# ufd-1 (Ubiquitin fusion degradation protein 1 homolog) in Caenorhabditis elegans

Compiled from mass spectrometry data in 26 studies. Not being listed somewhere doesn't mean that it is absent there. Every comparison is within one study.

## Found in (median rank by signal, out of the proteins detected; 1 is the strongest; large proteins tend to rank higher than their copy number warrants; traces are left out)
* L4 larva — #1200 of 6000 (1 study)
* embryo — #760 of 1900 (1 study)
* whole worm — #730 of 1400 (1 study)
* dauer larva — #1200 of 3100 (1 study)
* whole animal — #1400 of 4700 (4 studies, 940 to 2100)
* whole body — #1600 of 5100 (7 studies, 950 to 2300)
* gravid adult — #1500 of 3400 (1 study)
* larva — #1600 of 3300 (1 study)
* whole organism — #2000 of 4100 (6 studies, 1100 to 2700)
* young adult — #2300 of 5200 (2 studies, 2100 to 2500)
* gonad — #1800 of 2700 (1 study)

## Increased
* single whole adult Caenorhabditis elegans worms | adult day 10 vs adult day 1 | 2× (n=10)
* single whole adult Caenorhabditis elegans worms | adult day 5 vs adult day 1 | 1.5× (n=11)

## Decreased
* whole daf-2(e1370) mutant Caenorhabditis elegans larvae | L3 larvae (exiting dauer) vs dauer larvae | 2.4× (n=3)

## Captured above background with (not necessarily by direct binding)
* TurboID proximity-labelling pull-downs from adult Caenorhabditis elegans | TurboID::NPP-14 pull-down vs TurboID::PIE-1 3'UTR control | 5.7× (n=3)

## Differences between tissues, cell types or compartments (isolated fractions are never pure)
* Caenorhabditis elegans | gonad vs intestine, tissue pooled from five worms | 2.3× higher (n=4)